# Rhizobium favelukesii Parvulin-like PPIase (ppiD1)

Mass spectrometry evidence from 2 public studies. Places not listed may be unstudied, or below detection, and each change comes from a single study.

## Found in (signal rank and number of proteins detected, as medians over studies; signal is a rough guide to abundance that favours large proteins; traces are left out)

* cultured cells; no. 370 of 3300 (1 study)

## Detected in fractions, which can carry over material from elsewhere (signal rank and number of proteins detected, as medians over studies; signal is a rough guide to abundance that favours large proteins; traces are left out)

* cultured cells, membranes; no. 75 of 2800 (1 study)
* cultured cells, cytosol; no. 240 of 1800 (1 study)
* cultured cells, culture medium; no. 290 of 1000 (1 study)